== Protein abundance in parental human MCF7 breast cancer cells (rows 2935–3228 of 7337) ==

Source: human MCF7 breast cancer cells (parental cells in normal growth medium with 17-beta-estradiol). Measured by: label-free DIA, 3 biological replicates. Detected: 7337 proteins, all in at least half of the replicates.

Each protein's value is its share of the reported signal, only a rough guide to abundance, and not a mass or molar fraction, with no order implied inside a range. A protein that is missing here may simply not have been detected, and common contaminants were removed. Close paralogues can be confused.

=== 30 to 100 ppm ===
- Mth938 domain-containing protein (AAMDC)
- Lysophosphatidylserine lipase ABHD12 (ABHD12)
- Phosphatidylserine lipase ABHD16A (ABHD16A)
- Acyl-CoA-binding domain-containing protein 6 (ACBD6)
- Acyl-CoA synthetase short-chain family member 3, mitochondrial (ACSS3)
- Disintegrin and metalloproteinase domain-containing protein 17 (ADAM17)
- ADP-ribosylhydrolase ARH3 (ADPRS)
- Afadin (AFDN)
- UDP-N-acetylglucosamine transferase subunit ALG13 (ALG13)
- Anaphase-promoting complex subunit 1 (ANAPC1)
- Ankyrin-3 (ANK3)
- AP-3 complex subunit sigma-1 (AP3S1)
- ADP-ribosylation factor 3 (ARF3)
- Rho guanine nucleotide exchange factor 16 (ARHGEF16)
- Armadillo repeat-containing protein 10 (ARMC10)
- Acid ceramidase (ASAH1)
- Activating signal cointegrator 1 complex subunit 2 (ASCC2)
- Abnormal spindle-like microcephaly-associated protein (ASPM)
- ATPase family AAA domain-containing protein 3B (ATAD3B)
- Cyclic AMP-dependent transcription factor ATF-2 (ATF2)
- Activating transcription factor 7-interacting protein 1 (ATF7IP)
- Renin receptor (ATP6AP2)
- V-type proton ATPase subunit D (ATP6V1D)
- V-type proton ATPase subunit H (ATP6V1H)
- Aurora kinase A (AURKA)
- Breast cancer anti-estrogen resistance protein 1 (BCAR1)
- Dual E2 ubiquitin-conjugating enzyme/E3 ubiquitin-protein ligase BIRC6 (BIRC6)
- Biogenesis of lysosome-related organelles complex 1 subunit 2 (BLOC1S2)
- Bromodomain-containing protein 2 (BRD2)
- Uncharacterized protein C1orf122 (C1orf122)
- Complement C3 (C3)
- UPF0489 protein C5orf22 (C5orf22)
- Calcium/calmodulin-dependent protein kinase type II subunit gamma (CAMK2G)
- Calmodulin-regulated spectrin-associated protein 3 (CAMSAP3)
- Peripheral plasma membrane protein CASK (CASK)
- Core-binding factor subunit beta (CBFB)
- E3 ubiquitin-protein ligase CBL (CBL)
- Chromobox protein homolog 8 (CBX8)
- Coiled-coil domain-containing protein 12 (CCDC12)
- G1/S-specific cyclin-D1 (CCND1)
- CD151 antigen (CD151)
- Cilia- and flagella-associated protein 298 (CFAP298)
- Chromosome alignment-maintaining phosphoprotein 1 (CHAMP1)
- Charged multivesicular body protein 2b (CHMP2B)
- Protein Churchill (CHURC1)
- Cyclin-dependent kinases regulatory subunit 2 (CKS2)
- Metal transporter CNNM4 (CNNM4)
- CCR4-NOT transcription complex subunit 2 (CNOT2)
- COMM domain-containing protein 5 (COMMD5)
- Catechol O-methyltransferase domain-containing protein 1 (COMTD1)
- COP9 signalosome complex subunit 7b (COPS7B)
- NADPH-dependent 3-demethoxyubiquinone 3-hydroxylase, mitochondrial (COQ7)
- Heme A synthase COX15 (COX15)
- Spliceosome-associated protein CWC15 homolog (CWC15)
- Uncharacterized protein CXorf38 (CXorf38)
- Cytochrome b-245 chaperone 1 (CYBC1)
- Drebrin (DBN1)
- m7GpppX diphosphatase (DCPS)
- Deoxycytidylate deaminase (DCTD)
- Putative hydrolase DDAH2 (DDAH2)
- Probable ATP-dependent RNA helicase DDX49 (DDX49)
- Dihydroorotate dehydrogenase (quinone), mitochondrial (DHODH)
- Dehydrogenase/reductase SDR family member 2, mitochondrial (DHRS2)
- Disks large homolog 1 (DLG1)
- DnaJ homolog subfamily C member 17 (DNAJC17)
- DNA (cytosine-5)-methyltransferase 3A (DNMT3A)
- Deoxynucleotidyltransferase terminal-interacting protein 2 (DNTTIP2)
- Deoxyhypusine hydroxylase (DOHH)
- Protein DPCD (DPCD)
- 2-(3-amino-3-carboxypropyl)histidine synthase subunit 1 (DPH1)
- 2-(3-amino-3-carboxypropyl)histidine synthase subunit 2 (DPH2)
- Dipeptidyl peptidase 2 (DPP7)
- Protein Dr1 (DR1)
- tRNA-uridine aminocarboxypropyltransferase 2 (DTWD2)
- Protein ecdysoneless homolog (ECD)
- Elongation factor-like GTPase 1 (EFL1)
- Eukaryotic translation initiation factor 4E type 2 (EIF4E2)
- Very long chain fatty acid elongase 5 (ELOVL5)
- Elongator complex protein 3 (ELP3)
- Band 4.1-like protein 5 (EPB41L5)
- Endoplasmic reticulum aminopeptidase 1 (ERAP1)
- Endoplasmic reticulum-Golgi intermediate compartment protein 3 (ERGIC3)
- Erlin-1 (ERLIN1)
- ESF1 homolog (ESF1)
- Envoplakin (EVPL)
- Exocyst complex component 4 (EXOC4)
- Oxaloacetate tautomerase FAHD2A, mitochondrial (FAHD2A)
- Fanconi anemia group D2 protein (FANCD2)
- FAST kinase domain-containing protein 2, mitochondrial (FASTKD2)
- F-box only protein 9 (FBXO9)
- Protein FMC1 homolog (FMC1)
- Galactose mutarotase (GALM)
- N-acetylgalactosamine-6-sulfatase (GALNS)
- 1,4-alpha-glucan-branching enzyme (GBE1)
- Glutamate--cysteine ligase regulatory subunit (GCLM)
- ADP-ribosylation factor-binding protein GGA1 (GGA1)
- DNA replication complex GINS protein PSF2 (GINS2)
- DNA replication complex GINS protein PSF3 (GINS3)
- Glutaredoxin-related protein 5, mitochondrial (GLRX5)
- Guanine nucleotide-binding protein subunit beta-like protein 1 (GNB1L)
- Golgin subfamily A member 5 (GOLGA5)
- Golgin subfamily B member 1 (GOLGB1)
- Golgi phosphoprotein 3-like (GOLPH3L)
- GPN-loop GTPase 1 (GPN1)
- Progranulin (GRN)
- HCLS1-associated protein X-1 (HAX1)
- HBS1-like protein (HBS1L)
- Haloacid dehalogenase-like hydrolase domain-containing protein 2 (HDHD2)
- Lymphoid-specific helicase (HELLS)
- Hexokinase-2 (HK2)
- Hyaluronan mediated motility receptor (HMMR)
- Protein Hook homolog 1 (HOOK1)
- Heat shock-related 70 kDa protein 2 (HSPA2)
- Huntingtin (HTT)
- Interferon-induced protein with tetratricopeptide repeats 5 (IFIT5)
- 2-hydroxyacyl-CoA lyase 2 (ILVBL)
- Importin-11 (IPO11)
- Pre-mRNA-splicing factor ISY1 homolog (ISY1)
- Integrin alpha-V (ITGAV)
- Histone acetyltransferase KAT7 (KAT7)
- Lysine-specific demethylase 4A (KDM4A)
- Alpha-ketoglutarate dehydrogenase component 4 (KGD4)
- LanC-like protein 2 (LANCL2)
- La-related protein 7 (LARP7)
- Lysocardiolipin acyltransferase 1 (LCLAT1)
- Protein lin-7 homolog A (LIN7A)
- Lipopolysaccharide-responsive and beige-like anchor protein (LRBA)
- Protein LZIC (LZIC)
- E3 ubiquitin-protein transferase MAEA (MAEA)
- Protein MAK16 homolog (MAK16)
- Dual specificity mitogen-activated protein kinase kinase 7 (MAP2K7)
- Methyl-CpG-binding domain protein 3 (MBD3)
- Calcium uniporter protein, mitochondrial (MCU)
- Mediator of RNA polymerase II transcription subunit 14 (MED14)
- Alternative protein MKKS (MKKS)
- Mitochondrial pyruvate carrier 2 (MPC2)
- U3 small nucleolar ribonucleoprotein protein MPP10 (MPHOSPH10)
- Mannose-6-phosphate isomerase (MPI)
- Methylthioribose-1-phosphate isomerase (MRI1)
- Large ribosomal subunit protein uL30m (MRPL30)
- Large ribosomal subunit protein bL35m (MRPL35)
- Large ribosomal subunit protein mL54 (MRPL54)
- Small ribosomal subunit protein uS14m (MRPS14)
- Small ribosomal subunit protein uS15m (MRPS15)
- N-alpha-acetyltransferase 35, NatC auxiliary subunit (NAA35)
- N-acylethanolamine-hydrolyzing acid amidase (NAAA)
- Nuclear cap-binding protein subunit 2 (NCBP2)
- Nuclear receptor coactivator 5 (NCOA5)
- Nuclear factor NF-kappa-B p105 subunit (NFKB1)
- NF-kappa-B inhibitor beta (NFKBIB)
- Neuroguidin (NGDN)
- Nucleolar protein 10 (NOL10)
- H/ACA ribonucleoprotein complex subunit 3 (NOP10)
- NPC intracellular cholesterol transporter 2 (NPC2)
- Neuroplastin (NPTN)
- 5-cytosine rRNA methyltransferase NSUN4 (NSUN4)
- U8 snoRNA-decapping enzyme (NUDT16)
- Acyl-coenzyme A diphosphatase NUDT19 (NUDT19)
- Protein numb homolog (NUMB)
- Nuclear pore complex protein Nup133 (NUP133)
- Nucleoporin p58/p45 (NUP58)
- Nucleolar and spindle-associated protein 1 (NUSAP1)
- Oxysterol-binding protein-related protein 8 (OSBPL8)
- Oligosaccharyltransferase complex subunit OSTC (OSTC)
- Ubiquitin thioesterase otulin (OTULIN)
- Palladin (PALLD)
- Protein PALS1 (PALS1)
- Protein PAXX (PAXX)
- Protein polybromo-1 (PBRM1)
- PCI domain-containing protein 2 (PCID2)
- Pyruvate dehydrogenase protein X component, mitochondrial (PDHX)
- Phosphoglucomutase-1 (PGM1)
- Phosphatase and actin regulator 4 (PHACTR4)
- PHD finger protein 23 (PHF23)
- 5-phosphohydroxy-L-lysine phospho-lyase (PHYKPL)
- Phosphatidylinositol 4-kinase alpha (PI4KA)
- GPI-anchor transamidase component PIGT (PIGT)
- Phosphatidylinositol 4-phosphate 3-kinase C2 domain-containing subunit alpha (PIK3C2A)
- 1-phosphatidylinositol 4,5-bisphosphate phosphodiesterase eta-1 (PLCH1)
- Pleckstrin homology domain-containing family A member 6 (PLEKHA6)
- Serine/threonine-protein kinase PLK1 (PLK1)
- Procollagen-lysine,2-oxoglutarate 5-dioxygenase 1 (PLOD1)
- RNA-binding protein PNO1 (PNO1)
- GDP-fucose protein O-fucosyltransferase 1 (POFUT1)
- Pancreatic progenitor cell differentiation and proliferation factor (PPDPF)
- Periplakin (PPL)
- Protein phosphatase 1A (PPM1A)
- Protein phosphatase 1E (PPM1E)
- Protein phosphatase 1H (PPM1H)
- Serine/threonine-protein phosphatase 2A 56 kDa regulatory subunit alpha isoform (PPP2R5A)
- Protein regulator of cytokinesis 1 (PRC1)
- Protein PRRC2A (PRRC2A)
- Proteasome activator complex subunit 4 (PSME4)
- Proteasome assembly chaperone 3 (PSMG3)
- Periodic tryptophan protein 2 homolog (PWP2)
- Paxillin (PXN)
- Dihydropteridine reductase (QDPR)
- Transcriptional regulator QRICH1 (QRICH1)
- Queuine tRNA-ribosyltransferase accessory subunit 2 (QTRT2)
- Ras-related protein Rab-22A (RAB22A)
- Rab3 GTPase-activating protein catalytic subunit (RAB3GAP1)
- Geranylgeranyl transferase type-2 subunit beta (RABGGTB)
- Rac GTPase-activating protein 1 (RACGAP1)
- Ran-binding protein 9 (RANBP9)
- RNA-binding protein 27 (RBM27)
- Reticulophagy regulator 3 (RETREG3)
- Transforming protein RhoA (RHOA)
- Rho-related GTP-binding protein RhoG (RHOG)
- Telomere-associated protein RIF1 (RIF1)
- Receptor-interacting serine/threonine-protein kinase 1 (RIPK1)
- E3 ubiquitin-protein ligase RNF181 (RNF181)
- mRNA-capping enzyme (RNGTT)
- Ribosomal protein uL24-like (RPL26L1)
- Large ribosomal subunit protein eL42 (RPL36A)
- Ribosomal RNA-processing protein 7 homolog A (RRP7A)
- U3 small nucleolar RNA-interacting protein 2 (RRP9)
- Lysine-specific demethylase 9 (RSBN1)
- RNA 3'-terminal phosphate cyclase (RTCA)
- Phosphatidylinositol-3-phosphatase SAC1 (SACM1L)
- Sterile alpha motif domain-containing protein 1 (SAMD1)
- Protein strawberry notch homolog 1 (SBNO1)
- Secretory carrier-associated membrane protein 2 (SCAMP2)
- Protein SDA1 homolog (SDAD1)
- Thioredoxin reductase-like selenoprotein T (SELENOT)
- Selenide, water dikinase 2 (SEPHS2)
- Septin-8 (SEPTIN8)
- Leukocyte elastase inhibitor (SERPINB1)
- Sideroflexin-2 (SFXN2)
- Leucine-rich repeat protein SHOC-2 (SHOC2)
- Neutral amino acid transporter A (SLC1A4)
- Mitochondrial ornithine transporter 1 (SLC25A15)
- Mothers against decapentaplegic homolog 2 (SMAD2)
- Stromal membrane-associated protein 2 (SMAP2)
- SWI/SNF-related matrix-associated actin-dependent regulator of chromatin subfamily B member 1 (SMARCB1)
- SWI/SNF-related matrix-associated actin-dependent regulator of chromatin subfamily E member 1 (SMARCE1)
- Sphingomyelin phosphodiesterase 4 (SMPD4)
- Spartin (SPART)
- Signal peptide peptidase-like 2A (SPPL2A)
- Splicing regulatory glutamine/lysine-rich protein 1 (SREK1)
- SLIT-ROBO Rho GTPase-activating protein 2 (SRGAP2)
- Signal-transducing adaptor protein 2 (STAP2)
- StAR-related lipid transfer protein 13 (STARD13)
- Stromal interaction molecule 1 (STIM1)
- Sin3 histone deacetylase corepressor complex component SDS3 (SUDS3)
- SUN domain-containing protein 1 (SUN1)
- Synaptojanin-2-binding protein (SYNJ2BP)
- Telomeric repeat-binding factor 2-interacting protein 1 (TERF2IP)
- Probable tRNA(His) guanylyltransferase (THG1L)
- THO complex subunit 6 (THOC6)
- Thymocyte nuclear protein 1 (THYN1)
- Transmembrane emp24 domain-containing protein 3 (TMED3)
- Transmembrane emp24 domain-containing protein 5 (TMED5)
- Sigma intracellular receptor 2 (TMEM97)
- Tripartite motif-containing protein 16 (TRIM16)
- Thyroid receptor-interacting protein 6 (TRIP6)
- tRNA (guanine(26)-N(2))-dimethyltransferase (TRMT1)
- tRNA (adenine(58)-N(1))-methyltransferase non-catalytic subunit TRM6 (TRMT6)
- Tetratricopeptide repeat protein 4 (TTC4)
- Gamma-tubulin complex component 2 (TUBGCP2)
- Tumor suppressor candidate 2 (TUSC2)
- Ubiquitin-associated domain-containing protein 1 (UBAC1)
- Ubiquitin-like domain-containing CTD phosphatase 1 (UBLCP1)
- E3 ubiquitin-protein ligase UBR5 (UBR5)
- UBX domain-containing protein 7 (UBXN7)
- Protein unc-119 homolog B (UNC119B)
- Ubiquinol-cytochrome c reductase complex assembly factor 1 (UQCC1)
- Ubiquitin carboxyl-terminal hydrolase 3 (USP3)
- Vang-like protein 1 (VANGL1)
- Vacuolar protein sorting-associated protein 26B (VPS26B)
- Vesicle transport through interaction with t-SNAREs homolog 1B (VTI1B)
- tRNA (guanine-N(7)-)-methyltransferase non-catalytic subunit WDR4 (WDR4)
- Integrator complex assembly factor WDR73 (WDR73)
- Serine/threonine-protein kinase WNK1 (WNK1)
- Xaa-Pro aminopeptidase 3 (XPNPEP3)
- Tyrosine-protein kinase Yes (YES1)
- 3'-5' RNA helicase YTHDC2 (YTHDC2)
- Zinc finger protein 292 (ZNF292)
- DBIRD complex subunit ZNF326 (ZNF326)
- E3 ubiquitin-protein ligase ZNF598 (ZNF598)

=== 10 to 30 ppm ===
- RAC-beta serine/threonine-protein kinase (AKT2)
- DCC-interacting protein 13-alpha (APPL1)
- Epsin-1 (EPN1)
- GTP-binding protein 10 (GTPBP10)
- NBAS subunit of NRZ tethering complex (NBAS)
- Condensin-2 complex subunit H2 (NCAPH2)
- Adaptin ear-binding coat-associated protein 1 (NECAP1)
- MKI67 FHA domain-interacting nucleolar phosphoprotein (NIFK)
- Pre-mRNA cleavage complex 2 protein Pcf11 (PCF11)
- Pyruvate dehydrogenase phosphatase regulatory subunit, mitochondrial (PDPR)
- Rab-like protein 3 (RABL3)
- Ras-related protein Ral-B (RALB)
- Zinc finger transcription factor Trps1 (TRPS1)
- Regulator of nonsense transcripts 3B (UPF3B)
- Y-box-binding protein 2 (YBX2)